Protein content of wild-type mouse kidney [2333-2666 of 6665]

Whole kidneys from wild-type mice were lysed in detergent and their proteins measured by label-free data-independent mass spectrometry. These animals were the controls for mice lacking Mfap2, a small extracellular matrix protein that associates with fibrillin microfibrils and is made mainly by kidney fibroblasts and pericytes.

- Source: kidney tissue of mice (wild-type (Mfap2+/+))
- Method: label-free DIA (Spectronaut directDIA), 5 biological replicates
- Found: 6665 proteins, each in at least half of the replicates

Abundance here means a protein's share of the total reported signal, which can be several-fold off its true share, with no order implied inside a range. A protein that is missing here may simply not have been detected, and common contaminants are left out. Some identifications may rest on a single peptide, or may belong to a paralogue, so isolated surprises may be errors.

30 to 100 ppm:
- Aamdc – Mth938 domain-containing protein
- Abca3 – Phospholipid-transporting ATPase ABCA3
- Abcb7 – Iron-sulfur clusters transporter ABCB7, mitochondrial
- Abhd11 – sn-1-specific diacylglycerol lipase ABHD11
- Abhd16a – Phosphatidylserine lipase ABHD16A
- Ablim1 – Actin-binding LIM protein 1
- Abr – Active breakpoint cluster region-related protein
- Acaca – Acetyl-CoA carboxylase 1
- Acsl3 – Fatty acid CoA ligase Acsl3
- Actl6a – Actin-like protein 6A
- Ada – Adenosine deaminase
- Adap2 – Arf-GAP with dual PH domain-containing protein 2
- Adprh – ADP-ribosylhydrolase ARH1
- Afg3l1 – Mitochondrial inner membrane m-AAA protease component AFG3L1
- Ahcyl1 – S-adenosylhomocysteine hydrolase-like protein 1
- Aip – AH receptor-interacting protein
- Ak1 – Adenylate kinase isoenzyme 1
- Alg10b – Dol-P-Glc:Glc(2)Man(9)GlcNAc(2)-PP-Dol alpha-1,2-glucosyltransferase
- Alyref – THO complex subunit 4
- Ambp – Protein AMBP
- Anks4b – Ankyrin repeat and SAM domain-containing protein 4B
- Anxa13 – Annexin A13
- Aph1a – Gamma-secretase subunit APH-1A
- Araf – Serine/threonine-protein kinase A-Raf
- Arfgef1 – Brefeldin A-inhibited guanine nucleotide-exchange protein 1
- Arfgef2 – Brefeldin A-inhibited guanine nucleotide-exchange protein 2
- Arhgef6 – Rho guanine nucleotide exchange factor 6
- Arl3 – ADP-ribosylation factor-like protein 3
- Arl6 – ADP-ribosylation factor-like protein 6
- Armc1 – Armadillo repeat-containing protein 1
- Armc10 – Armadillo repeat-containing protein 10
- Armh3 – Armadillo-like helical domain-containing protein 3
- Atg4b – Cysteine protease ATG4B
- Atp6v0a1 – V-type proton ATPase 116 kDa subunit a 1
- Atp6v0d1 – V-type proton ATPase subunit d 1
- Bag1 – BAG family molecular chaperone regulator 1
- Bag5 – BAG family molecular chaperone regulator 5
- Banf1 – Barrier-to-autointegration factor
- Bcar1 – Breast cancer anti-estrogen resistance protein 1
- Bclaf1 – Bcl-2-associated transcription factor 1
- Bola2 – BolA-like protein 2
- Cab39l – Calcium-binding protein 39-like
- Carmil1 – F-actin-uncapping protein LRRC16A
- Cars1 – Cysteine--tRNA ligase, cytoplasmic
- Ccs – Copper chaperone for superoxide dismutase
- Cdc5l – Cell division cycle 5-like protein
- Cdh13 – Cadherin-13
- Cep152 – Centrosomal protein of 152 kDa
- Cgref1 – Cell growth regulator with EF hand domain protein 1
- Cirbp – Cold-inducible RNA-binding protein
- Clasp2 – CLIP-associating protein 2
- Clip2 – CAP-Gly domain-containing linker protein 2
- Clpb – Mitochondrial disaggregase
- Cnn2 – Calponin-2
- Cnot1 – CCR4-NOT transcription complex subunit 1
- Col18a1 – Collagen alpha-1(XVIII) chain
- Colgalt1 – Procollagen galactosyltransferase 1
- Cpb2 – Carboxypeptidase B2
- Cstf2 – Cleavage stimulation factor subunit 2
- Ctbp2 – C-terminal-binding protein 2
- Cul4b – Cullin-4B
- Cyp2d9 – Cytochrome P450 2D9
- Cyp7b1 – Cytochrome P450 7B1
- Cyyr1 – Cysteine and tyrosine-rich protein 1
- Ddi2 – Protein DDI1 homolog 2
- Ddx46 – Probable ATP-dependent RNA helicase DDX46
- Ddx49 – Probable ATP-dependent RNA helicase DDX49
- Ddx51 – ATP-dependent RNA helicase DDX51
- Denr – Density-regulated protein
- Derl2 – Derlin-2
- Dgcr6 – Protein DGCR6
- Dhcr24 – Delta(24)-sterol reductase
- Dhrs3 – Short-chain dehydrogenase/reductase 3
- Diaph1 – Protein diaphanous homolog 1
- Dis3l2 – DIS3-like exonuclease 2
- Dmxl2 – DmX-like protein 2
- Dnajb6 – DnaJ homolog subfamily B member 6
- Dnajc3 – DnaJ homolog subfamily C member 3
- Dock9 – Dedicator of cytokinesis protein 9
- Dync1li2 – Cytoplasmic dynein 1 light intermediate chain 2
- Ecpas – Proteasome adapter and scaffold protein ECM29
- Efr3a – Protein EFR3 homolog A
- Eif1ax – Eukaryotic translation initiation factor 1A, X-chromosomal
- Emc2 – ER membrane protein complex subunit 2
- Eml1 – Echinoderm microtubule-associated protein-like 1
- Erc1 – ELKS/Rab6-interacting/CAST family member 1
- Ero1a – ERO1-like protein alpha
- Exoc3 – Exocyst complex component 3
- Exosc2 – Exosome complex component RRP4
- F13a1 – Coagulation factor XIII A chain
- Fermt3 – Fermitin family homolog 3
- Fkbp15 – FK506-binding protein 15
- Flii – Protein flightless-1 homolog
- Fth1 – Ferritin heavy chain
- Fuca1 – Tissue alpha-L-fucosidase
- Fundc2 – FUN14 domain-containing protein 2
- Gabarapl1 – Gamma-aminobutyric acid receptor-associated protein-like 1
- Gak – Cyclin-G-associated kinase
- Gatb – Glutamyl-tRNA(Gln) amidotransferase subunit B, mitochondrial
- Gcnt1 – Beta-1,3-galactosyl-O-glycosyl-glycoprotein beta-1,6-N-acetylglucosaminyltransferase
- Gcsh – Glycine cleavage system H protein, mitochondrial
- Git1 – ARF GTPase-activating protein GIT1
- Gldc – Glycine dehydrogenase (decarboxylating), mitochondrial
- Glo1 – Lactoylglutathione lyase
- Gmppa – Mannose-1-phosphate guanylyltransferase regulatory subunit alpha
- Gnb1 – Guanine nucleotide-binding protein G(I)/G(S)/G(T) subunit beta-1
- Gng5 – Guanine nucleotide-binding protein G(I)/G(S)/G(O) subunit gamma-5
- Gnpnat1 – Glucosamine 6-phosphate N-acetyltransferase
- Gorasp2 – Golgi reassembly-stacking protein 2
- Gpm6a – Neuronal membrane glycoprotein M6-a
- Gprc5c – G-protein coupled receptor family C group 5 member C
- Grcc10 – Protein C10
- Gsk3a – Glycogen synthase kinase-3 alpha
- Gsk3b – Glycogen synthase kinase-3 beta
- Gsta2 – Glutathione S-transferase A2
- Hars2 – Histidine--tRNA ligase, mitochondrial
- Hdhd5 – Haloacid dehalogenase-like hydrolase domain-containing 5
- Heatr5b – HEAT repeat-containing protein 5B
- Hip1r – Huntingtin-interacting protein 1-related protein
- Hnrnpa0 – Heterogeneous nuclear ribonucleoprotein A0
- Hnrnpll – Heterogeneous nuclear ribonucleoprotein L-like
- Hook3 – Protein Hook homolog 3
- Hspa12b – Heat shock 70 kDa protein 12B
- Htra2 – Serine protease HTRA2, mitochondrial
- Ighm – Immunoglobulin heavy constant mu
- Inpp5f – Phosphatidylinositide phosphatase SAC2
- Kank2 – KN motif and ankyrin repeat domain-containing protein 2
- Kank3 – KN motif and ankyrin repeat domain-containing protein 3
- Kctd10 – BTB/POZ domain-containing adapter for CUL3-mediated RhoA degradation protein 3
- Klc2 – Kinesin light chain 2
- Kpna1 – Importin subunit alpha-5
- Ktn1 – Kinectin
- Lamc1 – Laminin subunit gamma-1
- Lamtor1 – Ragulator complex protein LAMTOR1
- Lamtor3 – Ragulator complex protein LAMTOR3
- Larp4 – La-related protein 4
- Lbr – Delta(14)-sterol reductase LBR
- Letmd1 – LETM1 domain-containing protein 1
- Lpp – Lipoma-preferred partner homolog
- Lrrfip2 – Leucine-rich repeat flightless-interacting protein 2
- Lsg1 – Large subunit GTPase 1 homolog
- Ltf – Lactotransferrin
- Map2k1 – Dual specificity mitogen-activated protein kinase kinase 1
- Map2k4 – Dual specificity mitogen-activated protein kinase kinase 4
- Map2k6 – Dual specificity mitogen-activated protein kinase kinase 6
- Mapk14 – Mitogen-activated protein kinase 14
- Mapkapk2 – MAP kinase-activated protein kinase 2
- Mapre1 – Microtubule-associated protein RP/EB family member 1
- Mapt – Microtubule-associated protein tau
- Marcksl1 – MARCKS-related protein
- Matr3 – Matrin-3
- Mavs – Mitochondrial antiviral-signaling protein
- Metap1 – Methionine aminopeptidase 1
- Mgat2 – Alpha-1,6-mannosyl-glycoprotein 2-beta-N-acetylglucosaminyltransferase
- Mia3 – Transport and Golgi organization protein 1 homolog
- Mix23 – Protein MIX23
- Mpi – Mannose-6-phosphate isomerase
- Mrpl16 – Large ribosomal subunit protein uL16m
- Mrpl27 – Large ribosomal subunit protein bL27m
- Mrpl41 – Large ribosomal subunit protein mL41
- Mrpl9 – Large ribosomal subunit protein bL9m
- Mrps10 – Small ribosomal subunit protein uS10m
- Mrps17 – Small ribosomal subunit protein uS17m
- Mrps2 – Small ribosomal subunit protein uS2m
- Mrps21 – Small ribosomal subunit protein bS21m
- Mrps22 – Small ribosomal subunit protein mS22
- Mrps28 – Small ribosomal subunit protein bS1m
- Mrps31 – Small ribosomal subunit protein mS31
- Mtfp1 – Mitochondrial fission process protein 1
- Mtif2 – Translation initiation factor IF-2, mitochondrial
- Mtrex – Exosome RNA helicase MTR4
- Myadm – Myeloid-associated differentiation marker
- Mydgf – Myeloid-derived growth factor
- Myg1 – MYG1 exonuclease
- Myl9 – Myosin regulatory light polypeptide 9
- Myo1e – Unconventional myosin-Ie
- Naa15 – N-alpha-acetyltransferase 15, NatA auxiliary subunit
- Naa25 – N-alpha-acetyltransferase 25, NatB auxiliary subunit
- Napa – Alpha-soluble NSF attachment protein
- Napg – Gamma-soluble NSF attachment protein
- Nck1 – SH2/SH3 adapter protein Nck1
- Nckipsd – NCK-interacting protein with SH3 domain
- Ncoa7 – Nuclear receptor coactivator 7
- Ndufaf3 – NADH dehydrogenase [ubiquinone] 1 alpha subcomplex assembly factor 3
- Necap2 – Adaptin ear-binding coat-associated protein 2
- Nedd4l – E3 ubiquitin-protein ligase NEDD4-like
- Nfia – Nuclear factor 1 A-type
- Nmnat3 – Nicotinamide/nicotinic acid mononucleotide adenylyltransferase 3
- Nol3 – Nucleolar protein 3
- Nop56 – Nucleolar protein 56
- Nptn – Neuroplastin
- Nubpl – Iron-sulfur cluster transfer protein NUBPL
- Nucks1 – Nuclear ubiquitous casein and cyclin-dependent kinase substrate 1
- Nudt4 – Diphosphoinositol polyphosphate phosphohydrolase 2
- Nup107 – Nuclear pore complex protein Nup107
- Nup210 – Nuclear pore membrane glycoprotein 210
- Nup214 – Nuclear pore complex protein Nup214
- Nup62 – Nuclear pore glycoprotein p62
- Nup98 – Nuclear pore complex protein Nup98-Nup96
- Obp1b – Odorant-binding protein 1b
- Ogt – UDP-N-acetylglucosamine--peptide N-acetylglucosaminyltransferase 110 kDa subunit
- Opa3 – Optic atrophy 3 protein homolog
- P01864 – Ig gamma-2A chain C region secreted form
- Pacsin3 – Protein kinase C and casein kinase II substrate protein 3
- Paip1 – Polyadenylate-binding protein-interacting protein 1
- Pdcd6 – Programmed cell death protein 6
- Pdlim5 – PDZ and LIM domain protein 5
- Pex6 – Peroxisomal ATPase PEX6
- Pf4 – Platelet factor 4
- Pitpnc1 – Cytoplasmic phosphatidylinositol transfer protein 1
- Pnpla6 – Patatin-like phospholipase domain-containing protein 6
- Polr2e – DNA-directed RNA polymerases I, II, and III subunit RPABC1
- Ppid – Peptidyl-prolyl cis-trans isomerase D
- Ppp1cc – Serine/threonine-protein phosphatase PP1-gamma catalytic subunit
- Ppp1r1b – Protein phosphatase 1 regulatory subunit 1B
- Ppp3cb – Serine/threonine-protein phosphatase 2B catalytic subunit beta isoform
- Ppp5c – Serine/threonine-protein phosphatase 5
- Prkaa1 – 5'-AMP-activated protein kinase catalytic subunit alpha-1
- Prkag1 – 5'-AMP-activated protein kinase subunit gamma-1
- Prom1 – Prominin-1
- Prph – Peripherin
- Prrc1 – Protein PRRC1
- Psmb5 – Proteasome subunit beta type-5
- Psme3 – Proteasome activator complex subunit 3
- Ptpn6 – Tyrosine-protein phosphatase non-receptor type 6
- Pycard – Apoptosis-associated speck-like protein containing a CARD
- Q9D7E4 – UPF0449 protein C19orf25 homolog
- Rab27a – Ras-related protein Rab-27A
- Rab8a – Ras-related protein Rab-8A
- Rabgap1 – Rab GTPase-activating protein 1
- Rabggtb – Geranylgeranyl transferase type-2 subunit beta
- Rad54l – DNA repair and recombination protein RAD54-like
- Rbm8a – RNA-binding protein 8A
- Rdh7 – Retinol dehydrogenase 7
- Retreg2 – Reticulophagy regulator 2
- Rock1 – Rho-associated protein kinase 1
- Rogdi – Protein rogdi homolog
- Rpl32 – Large ribosomal subunit protein eL32
- Rpl34 – Large ribosomal subunit protein eL34
- Rps12 – Small ribosomal subunit protein eS12
- Rragc – Ras-related GTP-binding protein C
- Rsl1d1 – Ribosomal L1 domain-containing protein 1
- RtcA – RNA 3'-terminal phosphate cyclase
- Scarb2 – Lysosome membrane protein 2
- Scpep1 – Retinoid-inducible serine carboxypeptidase
- Scrib – Protein scribble homolog
- Selenoi – Ethanolaminephosphotransferase 1
- Selenoo – Protein adenylyltransferase SelO, mitochondrial
- Selenop – Selenoprotein P
- Selenot – Thioredoxin reductase-like selenoprotein T
- Sephs1 – Selenide, water dikinase 1
- Serpina3b – Serine protease inhibitor A3B
- Serpinf2 – Alpha-2-antiplasmin
- Serping1 – Plasma protease C1 inhibitor
- Setd3 – Actin-histidine N-methyltransferase
- Sftpb – Pulmonary surfactant-associated protein B
- Sgk3 – Serine/threonine-protein kinase Sgk3
- Sh3bgrl2 – SH3 domain-binding glutamic acid-rich-like protein 2
- Shtn1 – Shootin-1
- Slc22a7 – Solute carrier family 22 member 7
- Slc23a1 – Solute carrier family 23 member 1
- Slc27a4 – Long-chain fatty acid transport protein 4
- Slc2a2 – Solute carrier family 2, facilitated glucose transporter member 2
- Slc39a11 – Zinc transporter ZIP11
- Slc5a11 – Sodium/myo-inositol cotransporter 2
- Slc5a12 – Sodium-coupled monocarboxylate transporter 2
- Slc6a18 – Sodium-dependent neutral amino acid transporter B(0)AT3
- Slco1a1 – Solute carrier organic anion transporter family member 1A1
- Slk – STE20-like serine/threonine-protein kinase
- Smad3 – Mothers against decapentaplegic homolog 3
- Smarce1 – SWI/SNF-related matrix-associated actin-dependent regulator of chromatin subfamily E member 1
- Smtn – Smoothelin
- Smu1 – WD40 repeat-containing protein SMU1
- Sntb1 – Beta-1-syntrophin
- Snx17 – Sorting nexin-17
- Snx18 – Sorting nexin-18
- Srm – Spermidine synthase
- Srr – Serine racemase
- Ssbp1 – Single-stranded DNA-binding protein, mitochondrial
- Ssr3 – Translocon-associated protein subunit gamma
- Stam2 – Signal transducing adapter molecule 2
- Stx3 – Syntaxin-3
- Supt5h – Transcription elongation factor SPT5
- Supv3l1 – ATP-dependent RNA helicase SUPV3L1, mitochondrial
- Synpo – Synaptopodin
- Tacc2 – Transforming acidic coiled-coil-containing protein 2
- Tanc2 – Protein TANC2
- Tbc1d1 – TBC1 domain family member 1
- Tbrg4 – FAST kinase domain-containing protein 4
- Tcea1 – Transcription elongation factor A protein 1
- Them4 – Acyl-coenzyme A thioesterase THEM4
- Timm10b – Mitochondrial import inner membrane translocase subunit Tim10 B
- Tmed2 – Transmembrane emp24 domain-containing protein 2
- Tmem115 – Transmembrane protein 115
- Tmem176b – Transmembrane protein 176B
- Tmem223 – Transmembrane protein 223
- Tmem65 – Transmembrane protein 65
- Tmem88 – Transmembrane protein 88
- Tmx4 – Thioredoxin-related transmembrane protein 4
- Tnfaip8 – Tumor necrosis factor alpha-induced protein 8
- Tns2 – Tensin-2
- Tollip – Toll-interacting protein
- Tomm6 – Mitochondrial import receptor subunit TOM6 homolog
- Tor1aip1 – Torsin-1A-interacting protein 1
- Tor1aip2 – Torsin-1A-interacting protein 2
- Tpp1 – Tripeptidyl-peptidase 1
- Trappc9 – Trafficking protein particle complex subunit 9
- Treh – Trehalase
- Trir – Telomerase RNA component interacting RNase
- Tspan8 – Tetraspanin-8
- Tspo – Translocator protein
- Tuba1c – Tubulin alpha-1C chain
- Twf2 – Twinfilin-2
- Uba6 – Ubiquitin-like modifier-activating enzyme 6
- Ubac2 – Ubiquitin-associated domain-containing protein 2
- Ubap2l – Ubiquitin-associated protein 2-like
- Uchl3 – Ubiquitin carboxyl-terminal hydrolase isozyme L3
- Ufc1 – Ubiquitin-fold modifier-conjugating enzyme 1
- Usp24 – Ubiquitin carboxyl-terminal hydrolase 24
- Usp39 – Ubiquitin carboxyl-terminal hydrolase 39
- Usp7 – Ubiquitin carboxyl-terminal hydrolase 7
- Vbp1 – Prefoldin subunit 3
- Vmp1 – Vacuole membrane protein 1
- Vps26b – Vacuolar protein sorting-associated protein 26B
- Vps26c – Vacuolar protein sorting-associated protein 26C
- Vps35l – VPS35 endosomal protein-sorting factor-like
- Vps4a – Vacuolar protein sorting-associated protein 4A
- Washc2 – WASH complex subunit 2
- Washc4 – WASH complex subunit 4
- Washc5 – WASH complex subunit 5
- Wfs1 – Wolframin
- Xpo1 – Exportin-1
- Yars2 – Tyrosine--tRNA ligase, mitochondrial
- Yipf3 – Protein YIPF3